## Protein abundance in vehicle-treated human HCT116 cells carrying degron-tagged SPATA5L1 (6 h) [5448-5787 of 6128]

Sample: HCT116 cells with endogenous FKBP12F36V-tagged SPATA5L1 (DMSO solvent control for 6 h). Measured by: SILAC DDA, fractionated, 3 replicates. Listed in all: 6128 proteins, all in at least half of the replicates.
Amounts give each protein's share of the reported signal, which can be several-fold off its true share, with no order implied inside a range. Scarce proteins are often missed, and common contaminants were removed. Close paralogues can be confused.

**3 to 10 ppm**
* ABCC2
* AFAP1
* AGFG2
* ARL15
* BIRC2
* BNIP3L
* BRPF3
* C1orf50
* CARNMT1
* CLASRP
* CYSRT1
* DCAF16
* DPH6
* EPHB2
* FBLIM1
* FBXO42
* IRF5
* JMY
* KEAP1
* KLC4
* LIG4
* LRRC58
* LZTS2
* MAD2L1BP
* MAN1A2
* METTL17
* NCAPH2
* NOL12
* NR2F6
* NSD2
* NUDT6
* OASL
* OFD1
* PANX1
* PCGF6
* PI4KB
* PIK3CA
* POGK
* PTPN3
* PTPN9
* PYGO2
* RCOR3
* RFX5
* SAPCD2
* SHROOM2
* SIKE1
* SNX19
* SOS1
* STXBP4
* SUGCT
* TIMM17B
* TNKS2
* TTPAL
* UBTD2
* URGCP
* UVSSA
* VRK3
* WDR91
* YJU2B
* ZHX3
* ZNF195
* ZNF592
* ZNF845
* ZWINT

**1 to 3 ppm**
* A0A1W2PNV4 – Actin-related protein 2/3 complex subunit 1A
* ACTR6
* AEBP2
* ALG11
* ALG3
* ALKBH3
* AMDHD2
* AP1S2
* ARHGEF11
* ASXL1
* ATG13
* AURKA
* BAG1
* BANP
* BCKDHB
* BCL2L12
* BEND3
* BORCS7
* BPGM
* BRIP1
* BRWD1
* C15orf39
* C2CD2L
* C6orf132
* CASP9
* CCDC117
* CCDC174
* CCDC71
* CCDC71L
* CCNDBP1
* CDAN1
* CDC42EP2
* CDCA2
* CENPF
* CENPN
* CENPQ
* CEP135
* CERS4
* CIBAR1
* CIZ1
* CLCC1
* CLDND1
* CLGN
* COMMD7
* CPNE8
* CRTC2
* CTC1
* CTNNAL1
* CTNNBIP1
* CYBRD1
* CYP2U1
* DCAF6
* DGKE
* DIAPH3
* DIS3L
* DNAAF10
* DNAAF2
* DPYSL4
* DROSHA
* EEIG2
* ELF2
* ELOVL7
* ENTPD2
* ENTR1
* EOGT
* EPM2AIP1
* ERCC4
* ESAM
* EXT2
* F8A1
* FAM111A
* FAM20B
* FAM76B
* FBXO28
* FCSK
* FN3K
* FUT8
* GALNT7
* GDAP2
* GDE1
* GOLGA1
* GOLIM4
* GPAT4
* GPATCH11
* GPATCH2L
* GRB7
* GSTCD
* GTPBP8
* HACL1
* HMG20A
* HMG20B
* HOMER3
* IFRD1
* IFT20
* IFT22
* INPP4B
* IP6K1
* IQSEC2
* ISCA1
* JPH1
* JUN
* KANSL1
* KCT2
* KCTD10
* KCTD14
* KDM5C
* KHDRBS3
* KIF1B
* KIF5C
* KIRREL1
* KNTC1
* KSR1
* LAMA4
* LIMK1
* LIN7A
* LMCD1
* LYRM2
* MAGED1
* MAP3K2
* MAPK7
* MAPK8IP3
* MAPKAPK5
* MCRIP2
* MED11
* MED17
* MGAT5
* MGRN1
* MID1IP1
* MINDY3
* MLLT10
* MLPH
* MMAA
* MMGT1
* MMP15
* MMS22L
* MOCOS
* MRC2
* MREG
* MRNIP
* MRPL10
* MSL1
* MTMR10
* MTMR14
* MTMR2
* MYO10
* MYO15B
* NAGS
* NCOA2
* NDFIP1
* NDUFAF6
* NDUFB2
* NFIX
* NGLY1
* NLRX1
* NOPCHAP1
* NPW
* NR2C2
* NSUN6
* NTAQ1
* NUDT18
* OCRL
* OMA1
* OSBPL6
* OTUB2
* PAAF1
* PAN3
* PANK2
* PARP14
* PCTP
* PER1
* PGS1
* PHKB
* PIKFYVE
* PKN3
* PRDM15
* PRKAR2B
* PRKCZ
* PTDSS1
* PTGR3
* PTPRK
* PTPRS
* QSOX1
* R3HDM2
* RAB27B
* RAB33B
* RAB3B
* RAB6B
* RALGAPB
* RASAL2
* RASGRP2
* RBMS1
* RBX1
* RGN
* RMI1
* RNASEH2C
* RNF169
* RNF181
* RNF41
* RNPC3
* RPS6KB2
* RREB1
* RSAD1
* RTN4R
* RXRA
* SAMD4A
* SAP30L
* SCYL3
* SDHAF2
* SDR39U1
* SELENOO
* SERINC1
* SINHCAF
* SKI
* SLC1A3
* SLC25A46
* SLC30A6
* SLC9A6
* SNX15
* SNX24
* SP6
* SPATA33
* SREK1IP1
* STARD7
* STAT6
* SUMF1
* SUPT20H
* SYNE4
* TADA2B
* TBC1D17
* TBC1D20
* TBC1D2B
* TDP1
* TERF1
* TFAP4
* THAP11
* THAP4
* THEMIS2
* TMEM120A
* TMEM9
* TMOD2
* TMPPE
* TNFAIP8
* TNIK
* TOR2A
* TRAF7
* TRAPPC1
* TRAPPC2L
* TRIM3
* TTF2
* TTYH3
* TXNDC15
* TXNL4B
* TYW1
* UBE2J1
* UCKL1
* ULBP2/RAET1L/RAET1G
* ULBP3
* UNC5B
* USP20
* USP24
* VPS37C
* VPS53
* WDR37
* WDSUB1
* WRN
* YPEL5
* ZBTB10
* ZBTB17
* ZFHX3
* ZFP3
* ZHX2
* ZNF184
* ZNF250
* ZNF280D
* ZNF692
* ZNF761